## PPA2 (Inorganic pyrophosphatase), Macaca mulatta

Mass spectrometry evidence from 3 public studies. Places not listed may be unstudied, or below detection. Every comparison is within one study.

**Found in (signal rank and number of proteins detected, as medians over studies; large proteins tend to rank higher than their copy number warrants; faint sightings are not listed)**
adrenal gland — #360 of 7100 (1 study)
kidney — #520 of 5900 (1 study)
heart — #400 of 3300 (1 study)
skin of back — #610 of 5300 (1 study)
thymus — #740 of 6800 (1 study)
liver — #680 of 4900 (1 study)
cecum — #830 of 6500 (1 study)
thyroid gland — #730 of 5000 (1 study)
pituitary gland — #920 of 7200 (1 study)
duodenum — #850 of 5900 (1 study)
ileocecum — #820 of 5300 (1 study)
hippocampus — #880 of 5800 (1 study)
fallopian tube — #960 of 6400 (1 study)
superior temporal gyrus — #1000 of 6000 (1 study)
hypothalamus — #1100 of 6100 (1 study)
stomach — #1200 of 6600 (1 study)
frontal pole — #1100 of 6000 (1 study)
pancreas — #1100 of 5300 (1 study)
uterus — #1000 of 4800 (1 study)
carotid artery — #1000 of 4500 (1 study)
lung — #1200 of 6200 (1 study)
spleen — #1300 of 6400 (1 study)
ovary — #1100 of 4400 (1 study)
seminal plasma — #690 of 1600 (1 study)
aortic arch — #1200 of 4800 (1 study)
femoral artery — #1000 of 3500 (1 study)
supramarginal gyrus — #1500 of 6200 (1 study)
femoral vein — #1200 of 3300 (1 study)
dorsolateral prefrontal cortex — #700 of 1100 (1 study)
skeletal muscle — #1000 of 2000 (1 study)
primary visual cortex — #820 of 1200 (1 study)
facial skin — #2100 of 3400 (1 study)